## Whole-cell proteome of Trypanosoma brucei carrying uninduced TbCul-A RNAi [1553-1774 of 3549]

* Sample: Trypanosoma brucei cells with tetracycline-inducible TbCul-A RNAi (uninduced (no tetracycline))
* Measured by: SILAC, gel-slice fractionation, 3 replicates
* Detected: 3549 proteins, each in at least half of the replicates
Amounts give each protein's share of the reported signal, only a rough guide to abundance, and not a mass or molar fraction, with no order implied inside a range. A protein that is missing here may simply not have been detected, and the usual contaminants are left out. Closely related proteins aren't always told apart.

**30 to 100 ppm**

| id | name |
| --- | --- |
| Tb11.v5.0365 | hypothetical protein, conserved |
| TB927.1.2210 | Nucleosome assembly protein |
| Tb927.1.5100 | expression site-associated gene 2 (ESAG2) protein, putative |
| Tb927.10.11020 | DNA mismatch repair protein, putative,MSH2 (MSH2) |
| Tb927.10.11780 | hypothetical protein, conserved |
| Tb927.10.12030 | hypothetical protein, conserved |
| Tb927.10.13320 | DNA-directed RNA polymerase II/III subunit, putative (RPB5) |
| Tb927.10.13670 | serine/threonine protein phosphatase 5 |
| Tb927.10.13800 | hypothetical protein, conserved |
| Tb927.10.15710 | mitochondrial carrier protein (MCP7) |
| Tb927.10.3310 | hypothetical protein, conserved |
| Tb927.10.6230 | MORN repeat containing protein |
| Tb927.10.7740 | protein transport protein SEC23 (SEC23.2) |
| Tb927.10.7990 | replication factor C, subunit 5, putative,ATPase, putative |
| Tb927.10.9330 | hypothetical protein, conserved |
| Tb927.11.10820 | protein kinase ck2 regulatory subunit, putative,casein kinase II beta chain, putative |
| Tb927.11.12560 | hypothetical protein |
| Tb927.11.13870 | hypothetical protein, conserved |
| Tb927.11.15220 | hypothetical protein, conserved |
| Tb927.11.15750 | AMP deaminase, putative |
| Tb927.11.16880 | leucine-rich repeat protein (LRRP), putative |
| Tb927.11.280 | hypothetical protein, conserved |
| Tb927.11.3350 | phospholipid-transporting ATPase 1-like protein, putative |
| Tb927.11.4360 | hypothetical protein, conserved |
| Tb927.11.5650 | replication factor C, subunit 1, putative,replication factor C large subunit, putative |
| Tb927.11.5910 | hypothetical protein, conserved |
| Tb927.11.6810 | tubulin-tyrsoine ligase-like protein, putative (TTL) |
| Tb927.11.7550 | hypothetical protein, conserved |
| Tb927.2.1180 | retrotransposon hot spot protein 3 (RHS3), putative |
| Tb927.2.1700 | hypothetical protein, conserved |
| Tb927.3.1820 | mitochondrial RNA binding complex 1 subunit (MRB1820) |
| Tb927.3.5310 | paraflagellar rod protein |
| Tb927.4.1950 | NADPH--cytochrome p450 reductase, putative (CPR) |
| Tb927.4.4660 | hypothetical protein, conserved |
| Tb927.5.1940 | hypothetical protein, conserved |
| Tb927.5.2380 | hydrolase, alpha/beta fold family, putative |
| Tb927.5.2590 | hypothetical protein, conserved |
| Tb927.6.1430 | hypothetical protein, conserved |
| Tb927.6.3610 | hypothetical protein, conserved |
| Tb927.6.4340 | U6 snRNA-associated Sm-like protein LSm5p (TbLSm5) |
| Tb927.7.1330 | hypothetical protein, conserved |
| Tb927.7.2330 | hypothetical protein, conserved |
| Tb927.7.2510 | endoplasmatic reticulum retrieval protein, putative |
| Tb927.7.2590 | prefoldin, putative |
| Tb927.7.4100 | hypothetical protein, conserved |
| Tb927.7.5760 | nuclear transport factor 2 protein, putative (NFT2) |
| Tb927.7.6640 | hypothetical protein, conserved |
| Tb927.8.3630 | folate transporter, putative,expression site-associated gene 10 (ESAG10) protein, putative |
| Tb927.8.4610 | small GTP-binding protein Rab1 (Trab1) |
| Tb927.8.4770 | small GTP-binding protein Rab18 (TbRAB18) |
| Tb927.9.10920 | protein kinase, putative |
| Tb927.9.8190 | hypothetical protein, conserved |
| Tb927.9.9000 | isopentenyl-diphosphate delta-isomerase (type II), putative |

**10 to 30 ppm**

| gene or accession | protein |
| --- | --- |
| PRMT7 | Protein arginine N-methyltransferase 7 |
| Tb05.5K5.220 | Uncharacterized protein |
| Tb10.v4.0036 | leucine carboxyl methyltransferase, putative |
| Tb11.0380 | Gp63-1 surface protease homolog, putative |
| TB927.1.1930 | phosphatidylinositol 3-kinase, putative |
| TB927.1.3270 | BRO1 domain-containing protein |
| TB927.1.5030 | leucine-rich repeat protein (LRRP), putative |
| Tb927.10.10370 | hypothetical protein, conserved |
| Tb927.10.12180 | hypothetical protein, conserved |
| Tb927.10.12240 | short-chain dehydrogenase, putative |
| Tb927.10.12720 | hypothetical protein, conserved |
| Tb927.10.14930 | zinc finger protein family member, putative (ZC3H39) |
| Tb927.10.1520 | small GTPase, putative,Ras-related protein, putative (RAB21) |
| Tb927.10.15310 | hypothetical protein, conserved |
| Tb927.10.15540 | predicted VPS53-like domain protein |
| Tb927.10.1580 | hypothetical protein, conserved |
| Tb927.10.2040 | protein kinase, putative |
| Tb927.10.2570 | lysosomal alpha-mannosidase precursor, putative |
| Tb927.10.2860 | hypothetical protein, conserved |
| Tb927.10.2950 | hypothetical protein, conserved |
| Tb927.10.3670 | hypothetical protein, conserved |
| Tb927.10.4260 | hypothetical protein, conserved |
| Tb927.10.4430 | pumillo RNA binding protein PUF1 (PUF1) |
| Tb927.10.4760 | hypothetical protein, conserved |
| Tb927.10.4940 | Nuclear Dbf2-related kinase (PK50) |
| Tb927.10.4950 | U2 small nuclear ribonucleoprotein 16.5K |
| Tb927.10.4980 | ubiquitin-like protein DSK2, putative (DSK2) |
| Tb927.10.5120 |  |
| Tb927.10.5860 | hypothetical protein, conserved |
| Tb927.10.6010 | hypothetical protein, conserved |
| Tb927.10.6220 | 5-3 exoribonuclease 2, putative (XRND) |
| Tb927.10.6350 | trypanin (trypanin) |
| Tb927.10.6810 | guanylate kinase, putative |
| Tb927.10.6820 | hypothetical protein, conserved |
| Tb927.10.7350 | hypothetical protein, conserved |
| Tb927.10.7700 | ABC transporter, putative |
| Tb927.10.7810 | hypothetical protein, conserved |
| Tb927.10.8000 | hypothetical protein, conserved |
| Tb927.10.9400 | branch point binding protein, putative |
| Tb927.10.9700 | predicted C2 domain protein |
| Tb927.10.9840 | chaperone protein DNAj, putative |
| Tb927.11.10120 | hypothetical protein, conserved |
| Tb927.11.10580 | hypothetical protein, conserved |
| Tb927.11.10620 | hypothetical protein, conserved |
| Tb927.11.10670 | glycosyl hydrolase, putative |
| Tb927.11.10900 |  |
| Tb927.11.11770 | eukaryotic translation initiation factor 4e, putative |
| Tb927.11.12410 | protein kinase, putative |
| Tb927.11.12680 | prefoldin subunit 2, putative |
| Tb927.11.13270 | hypothetical protein, conserved |
| Tb927.11.13360 | AAA ATPase, putative |
| Tb927.11.13470 | hypothetical protein, conserved |
| Tb927.11.14210 | hypothetical protein, conserved |
| Tb927.11.14280 | septum formation protein MAF homologue, putative |
| Tb927.11.1440 | hypothetical protein, conserved |
| Tb927.11.14490 | RNA polymerase subunit, putative (RPB7) |
| Tb927.11.14690 | hypothetical protein, conserved |
| Tb927.11.15270 | hypothetical protein, conserved |
| Tb927.11.15690 | U5 snRNP-associated 102 kDa protein, putative |
| Tb927.11.15800 | hypothetical protein, conserved |
| Tb927.11.16230 | hypothetical protein, conserved |
| Tb927.11.16350 | hypothetical protein, conserved |
| Tb927.11.16610 | hypothetical protein, conserved |
| Tb927.11.1960 | leucine-rich repeat protein (LRRP), putative |
| Tb927.11.2090 | choline kinase (EK1) |
| Tb927.11.2250 | hypothetical protein, conserved |
| Tb927.11.230 | cleavage and polyadenylation specificity factor, putative |
| Tb927.11.2320 | hypothetical protein, conserved |
| Tb927.11.2370 | hypothetical protein, conserved |
| Tb927.11.2840 | hypothetical protein, conserved |
| Tb927.11.3920 | hypothetical protein, conserved |
| Tb927.11.4320 | hypothetical protein, conserved |
| Tb927.11.4810 | hypothetical protein, conserved |
| Tb927.11.5370 | hypothetical protein, conserved |
| Tb927.11.5400 | signal recognition particle 54 kDa (SRP54) |
| Tb927.11.6010 | hypothetical protein, conserved |
| Tb927.11.6530 | hypothetical protein, conserved |
| Tb927.11.6740 | pumilio/PUF RNA binding protein 10, putative |
| Tb927.11.6820 | hypothetical protein, conserved |
| Tb927.11.7890 | zinc finger protein family member, putative (ZC3H44) |
| Tb927.11.8050 | hypothetical protein, conserved |
| Tb927.11.8230 | hypothetical protein, conserved |
| Tb927.11.8290 | exosome complex exonuclease RRP44, putative |
| Tb927.11.8730 | ATPase, putative,S. cerevisiae cell division control protein 48 homolog, putative |
| Tb927.11.9670 | glycine synthase, putative (GCVT1) |
| Tb927.11.9910 | hypothetical protein, conserved |
| Tb927.2.2460 | ubiquitin-conjugating enzyme E2, putative |
| Tb927.2.2860 | hypothetical protein, conserved |
| Tb927.2.370 | retrotransposon hot spot protein 1 (RHS1), putative |
| Tb927.2.4280 | kinetoplastid-specific dual specificity phosphatase, putative |
| Tb927.2.4530 | hypothetical protein, conserved |
| Tb927.2.4870 | kinetoplastid-specific dual specificity phosphatase, putative |
| Tb927.2.5030 | transcription initiation protein, putative |
| Tb927.3.2670 | hypothetical protein, conserved |
| Tb927.3.3200 | hypothetical protein, conserved |
| Tb927.3.3390 | kinesin, putative |
| Tb927.3.4660 | hypothetical protein, conserved |
| Tb927.3.5660 | UDP-Gal or UDP-GlcNAc-dependent glycosyltransferase, putative |
| Tb927.3.690 | protein kinase, putative |
| Tb927.3.910 | gamma-tubulin,tubulin gamma chain |
| Tb927.4.1040 | hypothetical protein, conserved |
| Tb927.4.2260 | centrin, putative (centrin1) |
| Tb927.4.2350 | G-actin binding protein, putative,twinfilin, putative |
| Tb927.4.2710 | ubiquitin-conjugating enzyme E2, putative,ubiquitin carrier protein, putative,ubiquitin-protein ligase, putative |
| Tb927.4.3310 | hypothetical protein, conserved |
| Tb927.4.3350 | hypothetical protein, conserved |
| Tb927.4.4160 | mitochondrial RNA binding protein (MRB4160) |
| Tb927.4.4360 | monoglyceride lipase, putative |
| Tb927.4.4540 | hypothetical protein, conserved |
| Tb927.4.5130 | hypothetical protein, conserved |
| Tb927.5.1270 | hypothetical protein, conserved |
| Tb927.5.1630 | hypothetical protein, conserved |
| Tb927.5.3240 | hypothetical protein, conserved |
| Tb927.5.3260 | hypothetical protein, conserved |
| Tb927.5.3510 | structural maintenance of chromosome 3 , putative (SMC3) |
| Tb927.6.2250 | rac serine-threonine kinase, putative,protein kinase, putative |
| Tb927.6.2510 | hypothetical protein, conserved |
| Tb927.6.2700 | small nuclear ribonucleoprotein Sm-E (Sm-E) |
| Tb927.6.2940 | hypothetical protein, conserved |
| Tb927.6.3670 | paraflagellar rod component, putative (PFC8) |
| Tb927.6.4210 | aldehyde dehydrogenase, putative (ALDH) |
| Tb927.6.4630 | kinetoplastid-specific phospho-protein phosphatase, putative |
| Tb927.6.5050 | V-type ATPase, C subunit, putative |
| Tb927.7.1170 | RNA-binding protein, putative (Y14) |
| Tb927.7.2360 | N-acetyltransferase, putative |
| Tb927.7.3500 | glutathione-S-transferase/glutaredoxin, putative |
| Tb927.7.3780 | poly(A) polymerase, putative |
| Tb927.7.4000 | glutathione synthetase, putative |
| Tb927.7.5840 | hypothetical protein, conserved |
| Tb927.7.6670 | hypothetical protein, conserved |
| Tb927.7.6930 | ATPase, putative |
| Tb927.7.7240 | leucine-rich repeat protein (LRRP), putative |
| Tb927.7.7530 | receptor-type adenylate cyclase GRESAG 4, putative |
| Tb927.8.1080 | centrin, putative,caltractin, putative |
| Tb927.8.2120 | hypothetical protein, conserved |
| Tb927.8.2310 | (H )-ATPase G subunit, putative |
| Tb927.8.3020 | hypothetical protein, conserved |
| Tb927.8.3800 | nucleoside phosphatase, putative,guanosine diphosphatase, putative |
| Tb927.8.4150 | hypothetical protein, conserved |
| Tb927.8.4870 |  |
| Tb927.8.5580 | hypothetical protein, conserved |
| Tb927.8.6930 | serine/threonine-protein kinase NrkA (NRKB) |
| Tb927.8.6950 | dynein light chain 2B, cytoplasmic, putative,predicted dynein modulator,roadblock/LC7 family member |
| Tb927.8.7210 | hypothetical protein, conserved |
| Tb927.8.7990 | hypothetical protein, conserved |
| Tb927.8.8180 | mitochondrial RNA binding complex 1 subunit (MRB8180) |
| Tb927.8.8230 | amino acid transporter, putative |
| Tb927.8.920 | ubiquitin-conjugating enzyme E2, putative,ubiquitin-protein ligase, putative,ubiquitin carrier protein, putative |
| Tb927.8.990 | RNA-binding protein, putative (RBP33) |
| Tb927.9.10530 | hypothetical protein, conserved |
| Tb927.9.10640 | synaptojanin (N-terminal domain), putative |
| Tb927.9.10690 | hypothetical protein, conserved |
| Tb927.9.12480 | hypothetical protein, conserved |
| Tb927.9.12700 | phospholipase A1, putative |
| Tb927.9.13030 | QA-SNARE protein putative |
| Tb927.9.1340 | Myosin-like protein (TbMlp-2) |
| Tb927.9.14100 | hypothetical protein, conserved |
| Tb927.9.14470 | ubiquitin carboxyl-terminal hydrolase, putative,cysteine peptidase, Clan CA, family C19, putative |
| Tb927.9.1560 | hypothetical protein, conserved |
| Tb927.9.1700 | hypothetical protein, conserved |
| Tb927.9.1720 | peroxisomal membrane protein 4, putative |
| Tb927.9.2670 | engulfment and cell motility domain 2, putative |
| Tb927.9.3760 | poly(A) export protein, putative (TbGLE2) |
| Tb927.9.4230 | fatty acyl CoA synthetase 4 (ACS4) |
| Tb927.9.4520 | mitochondrial processing peptide beta subunit, putative,metallo-peptidase, Clan ME, Family M16 |
| Tb927.9.6460 | hypothetical protein, conserved |
| Tb927.9.7230 | ADP-ribosylation factor-like protein, putative (ARL1B) |
| Tb927.9.8180 | hypothetical protein, conserved |
| Tb927.9.9740 | AMP deaminase, putative |